# translocase of outer mitochondrial membrane 5 homolog (yeast) (tomm5) in Danio rerio [ENSDARP00000089414]

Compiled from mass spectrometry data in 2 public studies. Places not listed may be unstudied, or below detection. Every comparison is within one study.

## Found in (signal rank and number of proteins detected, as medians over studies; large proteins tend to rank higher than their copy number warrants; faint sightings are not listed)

liver: no. 2000 of 5200 (1 study)
ventricle: no. 2100 of 5000 (1 study)
atrium: no. 2300 of 5300 (1 study)